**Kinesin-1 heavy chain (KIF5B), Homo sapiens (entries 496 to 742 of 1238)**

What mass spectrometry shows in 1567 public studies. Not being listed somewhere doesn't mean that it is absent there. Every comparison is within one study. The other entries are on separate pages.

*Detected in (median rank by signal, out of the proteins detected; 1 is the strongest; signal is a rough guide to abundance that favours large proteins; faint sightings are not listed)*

blood neutrophils — #650 of 3800 (9 studies, middle half 600 to 940)
glioblastoma — #620 of 3400 (8 studies, middle half 540 to 770)
skin mast cells — #570 of 2900 (1 study)
BT40 cells — #720 of 4600 (1 study)
brown adipocytes — #590 of 3100 (1 study)
induced regulatory T cells — #630 of 3500 (1 study)
NT2-D1 cells — #740 of 4800 (1 study)
oocytes — #470 of 1900 (1 study)
H1688 cells — #500 of 2200 (1 study)
NUGC-4 cells — #520 of 2300 (1 study)
OVCAR-3 cells — #930 of 7300 (3 studies, 580 to 2300)
iPSC-derived podocytes — #630 of 3400 (1 study)
epithelium overlying fibroblastic foci — #540 of 2500 (1 study)
DAOY cells — #840 of 5900 (2 studies, 680 to 1000)
lung — #640 of 3400 (9 studies, middle half 570 to 930)
mature monocyte-derived dendritic cells (Homo sapiens with human herpesvirus 1) — #670 of 3800 (1 study)
NCI-H23 cells — #850 of 6100 (2 studies, 800 to 900)
Ramos cells — #740 of 4500 (5 studies, 580 to 1100)
mammary xenograft tumor (Homo sapiens with Mus musculus) — #990 of 8100 (1 study)
THP-1 cells — #750 of 4600 (18 studies, middle half 460 to 940)
PEER cells — #640 of 3400 (1 study)
platelets — #610 of 3100 (7 studies, 280 to 1600)
dorsolateral prefrontal cortex — #590 of 2800 (1 study)
Calu-3 cells (Homo sapiens with Severe acute respiratory syndrome coronavirus 2) — #950 of 7400 (4 studies, 150 to 1300)
monocyte-derived mature dendritic cells (Homo sapiens with Human alphaherpesvirus 2) — #690 of 3900 (1 study)
A431 cells — #870 of 6200 (4 studies, 760 to 1900)
IGROV1 cells — #790 of 5200 (1 study)
endothelial colony forming cells — #1000 of 8300 (1 study)
prostate tumor xenograft — #430 of 1500 (1 study)
SKM-1 cells — #860 of 6000 (1 study)
SK-MEL-239 cells — #760 of 4700 (1 study)
SiHa cells (Homo sapiens with Human papillomavirus type 16) — #700 of 3900 (1 study)
MO3.13 cells — #480 of 1800 (4 studies, 340 to 830)
bronchoalveolar lavage fluid — #480 of 1800 (3 studies, 340 to 940)
placental villi — #640 of 3200 (1 study)
PL45 cells — #560 of 2500 (1 study)
CHLA-266 cells — #590 of 2700 (1 study)
monocyte-derived mature dendritic cells (Homo sapiens with Human alphaherpesvirus 1) — #710 of 3900 (1 study)
HCC827 cells — #760 of 4500 (2 studies, 340 to 1200)
left ventricle — #800 of 5000 (5 studies, 530 to 1600)
lymph node perfusate — #440 of 1500 (1 study)
patient-derived tumoroids — #920 of 6600 (1 study)
PC-3 and PC-3M cells — #580 of 2600 (1 study)
breast tumor — #690 of 3700 (8 studies, middle half 540 to 1000)
placental villi (Homo sapiens with Zika virus) — #650 of 3200 (1 study)
NB4 cells — #800 of 4900 (2 studies, 650 to 950)
iPSC-derived endothelial cells — #940 of 6700 (1 study)
mature monocyte-derived dendritic cells — #710 of 3800 (1 study)
HCC38 cells — #360 of 960 (1 study)
mature monocyte-derived dendritic cells (Homo sapiens with human herpesvirus 2) — #720 of 3800 (1 study)
SEM cells — #1000 of 8100 (1 study)
A431/CCKBR cells — #690 of 3500 (1 study)
SD-1 cells — #880 of 5700 (1 study)
peripheral blood mononuclear cells — #900 of 5900 (5 studies, 220 to 1500)
double-positive cells — #890 of 5800 (1 study)
monocytes — #640 of 3000 (3 studies, 550 to 910)
colon — #780 of 4300 (8 studies, middle half 620 to 920)
pancreatic ductal adenocarcinoma xenograft (Homo sapiens with Mus musculus) — #620 of 2800 (1 study)
PL-21 cells — #900 of 5700 (1 study)
neutrophils — #640 of 2900 (5 studies, 180 to 990)
cartilage chondrocytes — #660 of 3100 (1 study)
kidney organoids — #740 of 3800 (2 studies, 670 to 810)
RH36 cells — #780 of 4300 (1 study)
breast — #780 of 4200 (4 studies, 330 to 1800)
EBC-1 cells — #850 of 5000 (2 studies, 710 to 990)
MV4-11 cells — #960 of 6300 (6 studies, 540 to 1500)
microglia — #1000 of 7200 (1 study)
K562 cells — #930 of 5900 (23 studies, middle half 640 to 1200)
NLF cells — #720 of 3600 (1 study)
JHOC-5 cells — #1000 of 6900 (2 studies, 670 to 1300)
P12-ICHIKAWA cells — #700 of 3300 (1 study)
prefrontal cortex — #870 of 5100 (2 studies, 810 to 930)
HPDE cells — #620 of 2500 (1 study)
NT2 cells — #960 of 6100 (2 studies, 730 to 1200)
Calu-3 cells — #1100 of 7400 (2 studies, 900 to 1200)
NCI-H292 cells — #560 of 2000 (1 study)
Burkitt lymphoma tumor — #860 of 4900 (1 study)
pancreas — #630 of 2600 (5 studies, 530 to 780)
NUGC cells — #590 of 2200 (1 study)
MelJuSo cells — #890 of 5000 (2 studies, 560 to 1200)
colon organoids — #730 of 3300 (3 studies, 230 to 900)
blood outgrowth endothelial cells — #1200 of 8300 (1 study)
lung endothelial cells — #1200 of 8500 (1 study)
monocyte-derived mature dendritic cells — #790 of 3900 (1 study)
foreskin fibroblasts — #690 of 3000 (3 studies, 60 to 760)
chorionic villi — #500 of 1500 (1 study)
fibroblasts (Homo sapiens with Human betaherpesvirus 5) — #1100 of 6900 (1 study)
H226 cells — #720 of 3100 (1 study)
brain endothelial cells — #1200 of 8500 (1 study)
AC16 cells — #1000 of 6500 (2 studies, 580 to 1500)
myotubes — #640 of 2500 (3 studies, 170 to 940)
differentiated SH-SY5Y cells — #470 of 1300 (1 study)
iPSC-derived cardiomyocytes — #880 of 4600 (8 studies, middle half 440 to 1200)
RCC4 cells — #1000 of 6300 (1 study)
kidney endothelial cells — #1200 of 8500 (1 study)
SK-MEL-2 cells — #1100 of 6600 (1 study)
monocyte-derived macrophages — #810 of 3900 (10 studies, middle half 510 to 1200)
adrenal gland — #1000 of 6300 (3 studies, 940 to 1200)
HFF cells infected with parasites (Toxoplasma gondii with Homo sapiens) — #830 of 4000 (1 study)
retina — #830 of 4100 (2 studies, 670 to 1000)
786-O cells — #530 of 1600 (1 study)
intermediate monocytes — #840 of 4100 (1 study)
colorectal tumor — #830 of 4000 (5 studies, 440 to 1100)
tumor interstitial fluid — #490 of 1400 (2 studies, 230 to 740)
C1R cells — #620 of 2200 (1 study)
small airway — #680 of 2600 (1 study)
esophagus — #700 of 2800 (6 studies, 310 to 1300)
HCC1937 cells — #840 of 4100 (1 study)
proximal tubular epithelial cells — #1100 of 6400 (1 study)
T47D cells — #870 of 4300 (8 studies, middle half 520 to 1200)
MUTZ-3 cells — #860 of 4200 (1 study)
A549-ACE2 cells (Homo sapiens with Severe acute respiratory syndrome-related coronavirus) — #1000 of 5700 (1 study)
adrenal medulla — #660 of 2400 (1 study)
craniopharyngioma — #810 of 3600 (1 study)
parietal cortex — #820 of 3700 (1 study)
cardiac endothelial cells — #1200 of 8400 (1 study)
vertebra bone marrow — #990 of 5400 (1 study)
thoracic aorta — #1100 of 6800 (1 study)
RT-112 cells — #680 of 2600 (2 studies, 230 to 1100)
SK-N-BE(2)-C cells — #930 of 4700 (1 study)
CD8+ CAR-T cells — #1100 of 6400 (1 study)
lung microvascular endothelial cells — #920 of 4600 (1 study)
bone marrow mesenchymal progenitor cells — #800 of 3500 (1 study)
embryonic stem cells — #1200 of 7100 (6 studies, 230 to 3000)
memory T cells — #1000 of 5500 (1 study)
prostate cancer organoids — #1200 of 7100 (1 study)
endometrial organoids — #450 of 1100 (1 study)
macrophages — #830 of 3600 (2 studies, 430 to 1200)
LUHMES cells — #950 of 4700 (2 studies, 620 to 1300)
peripheral blood leukocytes — #880 of 4100 (1 study)
liver endothelial cells — #1300 of 8400 (1 study)
HMy2.C1R cells — #1200 of 7700 (1 study)
cortical plate — #710 of 2600 (1 study)
temporal lobe — #860 of 3800 (1 study)
low-density neutrophils — #800 of 3200 (1 study)
skin — #820 of 3400 (10 studies, middle half 630 to 970)
right ventricle myocardium — #720 of 2600 (1 study)
germinal vesicle oocytes — #1100 of 6000 (1 study)
differentiated neurons — #800 of 3200 (1 study)
subcutaneous adipose tissue — #790 of 3100 (4 studies, 540 to 980)
teratoma — #830 of 3400 (1 study)
CD4+CCR6+ T cells — #1000 of 5000 (1 study)
SU-DIPGXIII cells — #730 of 2600 (1 study)
urinary bladder — #800 of 3100 (2 studies, 460 to 1100)
B cells — #1000 of 4900 (2 studies, 770 to 1200)
OCI cells — #780 of 2900 (1 study)
OE33 cells — #980 of 4600 (2 studies, 570 to 1400)
premotor cortex — #880 of 3700 (1 study)
hippocampal graft (Homo sapiens with Mus musculus) — #1300 of 7600 (1 study)
N/TERT-1 keratinocytes — #1200 of 6900 (1 study)
occipital artery — #950 of 4200 (1 study)
iPSC-derived midbrain dopaminergic neurons — #1200 of 6800 (2 studies, 1200 to 1300)
cardiac organoids — #1000 of 5000 (2 studies, 1000 to 1100)
pelvis bone marrow — #1100 of 5500 (1 study)
ChiPS4 cells — #930 of 3900 (1 study)
uterine fluid — #740 of 2400 (1 study)
neurons — #1100 of 5800 (1 study)
iPSC-derived dopaminergic neurons — #1400 of 8800 (1 study)
high-grade glioma — #890 of 3500 (2 studies, 860 to 910)
perirhinal cortex — #1100 of 4900 (1 study)
temporal artery — #980 of 4200 (1 study)
endometrial stromal cells — #540 of 1300 (1 study)
colorectal adenoma — #1100 of 5200 (2 studies, 940 to 1200)
stratum corneum — #900 of 3500 (1 study)
occipital cortex — #940 of 3800 (1 study)
dorsal subventricular zone — #420 of 770 (1 study)
articular chondrocytes — #960 of 4000 (2 studies, 420 to 1500)
entorhinal cortex — #1100 of 4800 (1 study)
H441 cells — #1300 of 7600 (3 studies, 840 to 1500)
cerebellar white matter — #460 of 890 (1 study)
jejunal enterocytes — #1200 of 6200 (1 study)
cerebral cortex — #1200 of 5500 (5 studies, 530 to 1900)
SiHa cells — #590 of 1400 (1 study)
HD-MB03 cells — #1000 of 4300 (2 studies)
IMR-90 cells — #1300 of 7500 (1 study)
3D intestinal model (Homo sapiens with Entamoeba histolytica) — #550 of 1200 (1 study)
intrahepatic cholangiocarcinoma cell lines — #810 of 2700 (1 study)
oral squamous cell carcinoma — #1100 of 4600 (1 study)
MEG-01 cells — #1300 of 7300 (2 studies, 1300 to 1400)
meningioma — #640 of 1600 (2 studies, 520 to 750)
iPSC-derived microglia — #1100 of 4800 (4 studies, 350 to 1400)
ventricular zone — #810 of 2600 (1 study)
air-liquid interface bronchial epithelial cultures (Homo sapiens with Rhinovirus C) — #700 of 1900 (1 study)
2-cell embryo — #1200 of 6100 (1 study)
alveolar type 2 epithelial cells — #810 of 2600 (1 study)
skin tumor — #1300 of 6500 (1 study)
HGEK-16 gingival keratinocytes (Homo sapiens with Aggregatibacter actinomycetemcomitans) — #920 of 3300 (1 study)
white matter — #720 of 2000 (6 studies, 380 to 1600)
HGEK-16 gingival keratinocytes (Homo sapiens with Aggregatibacter aphrophilus) — #920 of 3300 (1 study)
iPSC-derived neural stem cells — #620 of 1500 (1 study)
tear fluid — #840 of 2700 (6 studies, 310 to 1200)
patient-derived glioblastoma cells — #1000 of 4100 (1 study)
jejunal enteroids — #1300 of 6700 (1 study)
brain — #1100 of 4500 (4 studies, 720 to 1700)
iPSC-derived neural stem cells (Homo sapiens with Zika virus) — #620 of 1500 (1 study)
thyroid gland — #1000 of 4100 (2 studies, 800 to 1300)
trophectoderm-like cells — #1500 of 8600 (1 study)
epithelial cells — #870 of 2900 (1 study)
blood — #950 of 3400 (1 study)
OV81.2 cells — #1400 of 7200 (1 study)
CD4+ T cells — #1200 of 5200 (4 studies, 620 to 2800)
leukemic stem/progenitor cells — #1400 of 7800 (1 study)
kidney — #920 of 3200 (7 studies, 640 to 1700)
endometrium — #1000 of 4000 (1 study)
upper respiratory tract swabs (Homo sapiens with Severe acute respiratory syndrome coronavirus 2) — #570 of 1200 (1 study)
olfactory bulb — #900 of 3000 (2 studies, 460 to 1300)
SK-BR-3 cells — #1200 of 5600 (3 studies, 670 to 1700)
frontal lobe — #900 of 3000 (1 study)
visceral adipose tissue — #800 of 2400 (2 studies, 720 to 880)
frontal cortex — #1000 of 3700 (5 studies, 620 to 1500)
femoral artery — #1000 of 3600 (1 study)
pancreatic ductal adenocarcinoma cells — #630 of 1400 (1 study)
regulatory T cells — #930 of 3100 (1 study)
cytotrophoblast progenitor cells — #900 of 2900 (1 study)
sonicate fluid — #730 of 1900 (2 studies, 630 to 820)
C-33 A cells — #620 of 1400 (1 study)
AML cells — #1300 of 5800 (4 studies, 110 to 1900)
peripheral blood leukemia cells — #1300 of 5600 (3 studies, 1000 to 1500)
cortical neurons — #780 of 2200 (1 study)
esophageal epithelium — #850 of 2500 (1 study)
UMRC-2 cells — #830 of 2400 (1 study)
OE19 cells — #970 of 3200 (1 study)
HEK293T cells (Homo sapiens with Severe acute respiratory syndrome coronavirus 2) — #1200 of 5200 (1 study)
MOLM-13 cells — #1200 of 4800 (4 studies, 660 to 1300)
cerebellum — #1000 of 3700 (5 studies, 700 to 1600)
H1944 cells — #890 of 2700 (1 study)
peripheral blood AML blasts — #1300 of 5500 (1 study)
HGEK-16 gingival keratinocytes — #960 of 3100 (1 study)
T cells — #1100 of 3700 (7 studies, 620 to 1600)
AMO-1 cells — #1100 of 3900 (2 studies, 1000 to 1100)
SUP-T1 cells — #900 of 2700 (2 studies, 560 to 1200)
epidermal keratinocytes — #950 of 2900 (3 studies, 620 to 1000)
iPSC-derived neural stem cells (Homo sapiens with Dengue virus) — #680 of 1500 (1 study)
hippocampus — #1100 of 4200 (3 studies, 960 to 1200)
medulla oblongata — #950 of 2900 (1 study)
CA1 region of hippocampus — #1300 of 5300 (1 study)
iPSC-derived cardiomyocyte differentiation culture — #1200 of 4400 (1 study)
anterior lens capsule — #1300 of 5500 (1 study)
striatum — #510 of 840 (1 study)
olfactory mucosa — #1000 of 3300 (1 study)
lung airway cells — #690 of 1500 (1 study)
CD4+ CAR-T cells — #1300 of 5100 (1 study)
naive T cells — #1300 of 5400 (1 study)
anus — #910 of 2600 (1 study)
HMC3 cells — #1600 of 8100 (2 studies, 870 to 2400)
medial ganglionic eminence — #500 of 760 (1 study)
Huh7 xenograft tumor (Homo sapiens with Mus musculus) — #1200 of 4400 (1 study)